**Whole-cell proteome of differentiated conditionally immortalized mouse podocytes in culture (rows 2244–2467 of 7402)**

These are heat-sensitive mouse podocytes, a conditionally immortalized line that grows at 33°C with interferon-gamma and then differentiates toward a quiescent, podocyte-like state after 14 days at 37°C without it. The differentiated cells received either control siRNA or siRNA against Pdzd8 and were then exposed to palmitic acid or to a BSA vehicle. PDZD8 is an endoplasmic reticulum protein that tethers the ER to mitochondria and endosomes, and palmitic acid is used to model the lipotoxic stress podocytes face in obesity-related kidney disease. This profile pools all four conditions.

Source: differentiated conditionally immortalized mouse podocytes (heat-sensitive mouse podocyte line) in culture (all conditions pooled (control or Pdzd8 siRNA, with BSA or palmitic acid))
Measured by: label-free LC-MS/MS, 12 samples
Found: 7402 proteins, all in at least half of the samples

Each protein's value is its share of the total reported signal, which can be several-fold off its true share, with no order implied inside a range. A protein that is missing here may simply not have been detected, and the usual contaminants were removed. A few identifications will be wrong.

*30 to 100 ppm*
Acsf2 (Medium-chain acyl-CoA ligase ACSF2, mitochondrial)
Actr1a (Alpha-centractin)
Adgrg1 (Adhesion G-protein coupled receptor G1)
Adprs (ADP-ribosylhydrolase ARH3)
Afg3l1 (Mitochondrial inner membrane m-AAA protease component AFG3L1)
Ahctf1 (Protein ELYS)
Aimp2 (Aminoacyl tRNA synthase complex-interacting multifunctional protein 2)
Akt1s1 (Proline-rich AKT1 substrate 1)
Aldh16a1 (Aldehyde dehydrogenase family 16 member A1)
Aldh3a2 (Aldehyde dehydrogenase family 3 member A2)
Ankle2 (Ankyrin repeat and LEM domain-containing protein 2)
Arfgef2 (Brefeldin A-inhibited guanine nucleotide-exchange protein 2)
Arhgap10 (Rho GTPase-activating protein 10)
Arhgap5 (Rho GTPase-activating protein 5)
Arid1a (AT-rich interactive domain-containing protein 1A)
Atp6v1e1 (V-type proton ATPase subunit E 1)
Bles03 (UPF0696 protein C11orf68 homolog)
Bpnt1 (3'(2'),5'-bisphosphate nucleotidase 1)
Camsap1 (Calmodulin-regulated spectrin-associated protein 1)
Capn5 (Calpain-5)
Carm1 (Histone-arginine methyltransferase CARM1)
Casp12 (Caspase-12)
Cbl (E3 ubiquitin-protein ligase CBL)
Cd2bp2 (CD2 antigen cytoplasmic tail-binding protein 2)
Cd47 (Leukocyte surface antigen CD47)
Cdc40 (Pre-mRNA-processing factor 17)
Cemip2 (Cell surface hyaluronidase)
Cert1 (Ceramide transfer protein)
Cfap36 (Cilia- and flagella-associated protein 36)
Cfl2 (Cofilin-2)
Champ1 (Chromosome alignment-maintaining phosphoprotein 1)
Chid1 (Chitinase domain-containing protein 1)
Cirbp (Cold-inducible RNA-binding protein)
Cldnd1 (Claudin domain-containing protein 1)
Cnot10 (CCR4-NOT transcription complex subunit 10)
Cnpy3 (Protein canopy homolog 3)
Cog2 (Conserved oligomeric Golgi complex subunit 2)
Commd7 (COMM domain-containing protein 7)
Cpsf2 (Cleavage and polyadenylation specificity factor subunit 2)
Ctps2 (CTP synthase 2)
Ctr9 (RNA polymerase-associated protein CTR9 homolog)
Cul7 (Cullin-7)
Cybc1 (Cytochrome b-245 chaperone 1)
Dazap1 (DAZ-associated protein 1)
Dcaf8 (DDB1- and CUL4-associated factor 8)
Dcbld2 (Discoidin, CUB and LCCL domain-containing protein 2)
Dcxr (L-xylulose reductase)
Dvl1 (Segment polarity protein dishevelled homolog DVL-1)
Echdc1 (Ethylmalonyl-CoA decarboxylase)
Efr3a (Protein EFR3 homolog A)
Egln1 (Egl nine homolog 1)
Eif1ax (Eukaryotic translation initiation factor 1A, X-chromosomal)
Eif2b4 (Translation initiation factor eIF2B subunit delta)
Eif3k (Eukaryotic translation initiation factor 3 subunit K)
Eipr1 (EARP and GARP complex-interacting protein 1)
Elac2 (Zinc phosphodiesterase ELAC protein 2)
Elmo2 (Engulfment and cell motility protein 2)
Eml4 (Echinoderm microtubule-associated protein-like 4)
Ext2 (Exostosin-2)
Faf1 (FAS-associated factor 1)
Fam98a (Protein FAM98A)
Fam98b (Protein FAM98B)
Fgd4 (FYVE, RhoGEF and PH domain-containing protein 4)
Frg1 (Protein FRG1)
Frmd8 (FERM domain-containing protein 8)
Fst (Follistatin)
Gcc1 (GRIP and coiled-coil domain-containing protein 1)
Gcc2 (GRIP and coiled-coil domain-containing protein 2)
Gcdh (Glutaryl-CoA dehydrogenase, mitochondrial)
Gga1 (ADP-ribosylation factor-binding protein GGA1)
Ggct (Gamma-glutamylcyclotransferase)
Gipc1 (PDZ domain-containing protein GIPC1)
Git2 (ARF GTPase-activating protein GIT2)
Gmppa (Mannose-1-phosphate guanylyltransferase regulatory subunit alpha)
Gmpr2 (GMP reductase 2)
Gna13 (Guanine nucleotide-binding protein subunit alpha-13)
Golm2 (Protein GOLM2)
Gphn (Gephyrin)
Gpnmb (Transmembrane glycoprotein NMB)
Gtf3c4 (General transcription factor 3C polypeptide 4)
Herc4 (Probable E3 ubiquitin-protein ligase HERC4)
Hibadh (3-hydroxyisobutyrate dehydrogenase, mitochondrial)
Hmox1 (Heme oxygenase 1)
Hpcal1 (Hippocalcin-like protein 1)
Htt (Huntingtin)
Igsf8 (Immunoglobulin superfamily member 8)
Ikbkg (NF-kappa-B essential modulator)
Ints1 (Integrator complex subunit 1)
Ipo13 (Importin-13)
Ist1 (IST1 homolog)
Itfg1 (T-cell immunomodulatory protein)
Itga7 (Integrin alpha-7)
Kct2 (Keratinocyte-associated transmembrane protein 2)
Kctd12 (BTB/POZ domain-containing protein KCTD12)
Kif3a (Kinesin-like protein KIF3A)
Kifap3 (Kinesin-associated protein 3)
Klc3 (Kinesin light chain 3)
Lamb2 (Laminin subunit beta-2)
Lnpk (Endoplasmic reticulum junction formation protein lunapark)
Lss (Lanosterol synthase)
M6pr (Cation-dependent mannose-6-phosphate receptor)
Man2c1 (Alpha-mannosidase 2C1)
Map3k4 (Mitogen-activated protein kinase kinase kinase 4)
Mcm3ap (Germinal-center associated nuclear protein)
Mcm5 (DNA replication licensing factor MCM5)
Me2 (NAD-dependent malic enzyme, mitochondrial)
Mpi (Mannose-6-phosphate isomerase)
Mta2 (Metastasis-associated protein MTA2)
Mtch1 (Mitochondrial carrier homolog 1)
Mtmr10 (Myotubularin-related protein 10)
Mvk (Mevalonate kinase)
Nav2 (Neuron navigator 2)
Nbeal1 (Neurobeachin like 1)
Ndufs7 (NADH dehydrogenase [ubiquinone] iron-sulfur protein 7, mitochondrial)
Nectin2 (Nectin-2)
Nf2 (Merlin)
Nhsl3 (NHS-like protein 3)
Nmi (N-myc-interactor)
Nsdhl (Sterol-4-alpha-carboxylate 3-dehydrogenase, decarboxylating)
Nt5dc3 (5'-nucleotidase domain-containing protein 3)
Nudcd1 (NudC domain-containing protein 1)
Nudt9 (ADP-ribose pyrophosphatase, mitochondrial)
Nup37 (Nucleoporin Nup37)
Nup50 (Nuclear pore complex protein Nup50)
Nxf1 (Nuclear RNA export factor 1)
Ogfr (Opioid growth factor receptor)
Osbpl11 (Oxysterol-binding protein-related protein 11)
Osbpl1a (Oxysterol-binding protein-related protein 1)
Osbpl5 (Oxysterol-binding protein-related protein 5)
Pacs2 (Phosphofurin acidic cluster sorting protein 2)
Pak4 (Serine/threonine-protein kinase PAK 4)
Parn (Poly(A)-specific ribonuclease PARN)
Patj (InaD-like protein)
Pbrm1 (Protein polybromo-1)
Pcsk6 (Proprotein convertase subtilisin/kexin type 6)
Pdpk1 (3-phosphoinositide-dependent protein kinase 1)
Pfdn2 (Prefoldin subunit 2)
Pigs (GPI-anchor transamidase component PIGS)
Pik3r4 (Phosphoinositide 3-kinase regulatory subunit 4)
Pikfyve (1-phosphatidylinositol 3-phosphate 5-kinase)
Pip4k2b (Phosphatidylinositol 5-phosphate 4-kinase type-2 beta)
Podxl (Podocalyxin)
Pofut1 (GDP-fucose protein O-fucosyltransferase 1)
Ppie (Peptidyl-prolyl cis-trans isomerase E)
Ppp1r8 (Nuclear inhibitor of protein phosphatase 1)
Ppp2r5b (Serine/threonine-protein phosphatase 2A 56 kDa regulatory subunit beta isoform)
Ppp4c (Serine/threonine-protein phosphatase 4 catalytic subunit)
Ppp4r1 (Serine/threonine-protein phosphatase 4 regulatory subunit 1)
Ppp4r2 (Serine/threonine-protein phosphatase 4 regulatory subunit 2)
Ppp6r1 (Serine/threonine-protein phosphatase 6 regulatory subunit 1)
Prkca (Protein kinase C alpha type)
Prkdc (DNA-dependent protein kinase catalytic subunit)
Prnp (Major prion protein)
Psmd8 (26S proteasome non-ATPase regulatory subunit 8)
Ptcd3 (Small ribosomal subunit protein mS39)
Ptpn9 (Tyrosine-protein phosphatase non-receptor type 9)
Ptprg (Receptor-type tyrosine-protein phosphatase gamma)
Pus1 (Pseudouridylate synthase 1 homolog)
Pus7 (Pseudouridylate synthase 7 homolog)
Rab34 (Ras-related protein Rab-34)
Rab3ip (Rab-3A-interacting protein)
Rab5a (Ras-related protein Rab-5A)
Rab5b (Ras-related protein Rab-5B)
Rabgef1 (Rab5 GDP/GTP exchange factor)
Rabggta (Geranylgeranyl transferase type-2 subunit alpha)
Rad21 (Double-strand-break repair protein rad21 homolog)
Rbm5 (RNA-binding protein 5)
Rhob (Rho-related GTP-binding protein RhoB)
Rimoc1 (RAB7A-interacting MON1-CCZ1 complex subunit 1)
Rmc1 (Regulator of MON1-CCZ1 complex)
Rnf20 (E3 ubiquitin-protein ligase BRE1A)
Rnf214 (RING finger protein 214)
Rprd1b (Regulation of nuclear pre-mRNA domain-containing protein 1B)
Rprd2 (Regulation of nuclear pre-mRNA domain-containing protein 2)
Rps13 (Small ribosomal subunit protein uS15)
Rps27 (Small ribosomal subunit protein eS27)
Rras (Ras-related protein R-Ras)
Samd4a (Protein Smaug homolog 1)
Sardh (Sarcosine dehydrogenase, mitochondrial)
Scrn2 (Secernin-2)
Sdc4 (Syndecan-4)
Sipa1l1 (Signal-induced proliferation-associated 1-like protein 1)
Slc15a4 (Solute carrier family 15 member 4)
Slc39a10 (Zinc transporter ZIP10)
Smpd4 (Sphingomyelin phosphodiesterase 4)
Spag7 (Sperm-associated antigen 7)
Sptlc2 (Serine palmitoyltransferase 2)
Srpk2 (SRSF protein kinase 2)
Stau1 (Double-stranded RNA-binding protein Staufen homolog 1)
Steap2 (Metalloreductase STEAP2)
Stk10 (Serine/threonine-protein kinase 10)
Stx12 (Syntaxin-12)
Tars2 (Threonine--tRNA ligase, mitochondrial)
Tbc1d5 (TBC1 domain family member 5)
Tbc1d9b (TBC1 domain family member 9B)
Tdrd3 (Tudor domain-containing protein 3)
Tecpr1 (Tectonin beta-propeller repeat-containing protein 1)
Thoc2 (THO complex subunit 2)
Timm50 (Mitochondrial import inner membrane translocase subunit TIM50)
Tinag (Tubulo-interstitial nephritis antigen)
Tm9sf4 (Transmembrane 9 superfamily member 4)
Tmem33 (Transmembrane protein 33)
Tollip (Toll-interacting protein)
Tomm34 (Mitochondrial import receptor subunit TOM34)
Tor1a (Torsin-1A)
Trappc12 (Trafficking protein particle complex subunit 12)
Tsc2 (Tuberin)
Uckl1 (Uridine-cytidine kinase-like 1)
Vipas39 (Spermatogenesis-defective protein 39 homolog)
Vps26c (Vacuolar protein sorting-associated protein 26C)
Vps33a (Vacuolar protein sorting-associated protein 33A)
Vps4a (Vacuolar protein sorting-associated protein 4A)
Vps8 (Vacuolar protein sorting-associated protein 8 homolog)
Vta1 (Vacuolar protein sorting-associated protein VTA1 homolog)
Washc1 (WASH complex subunit 1)
Wdr44 (WD repeat-containing protein 44)
Wfs1 (Wolframin)
Wrnip1 (ATPase WRNIP1)
Wwc1 (Protein KIBRA)
Xpot (Exportin-T)
Zbtb20 (Zinc finger and BTB domain-containing protein 20)
Zfyve1 (Zinc finger FYVE domain-containing protein 1)
Zfyve16 (Zinc finger FYVE domain-containing protein 16)
Zpr1 (Zinc finger protein ZPR1)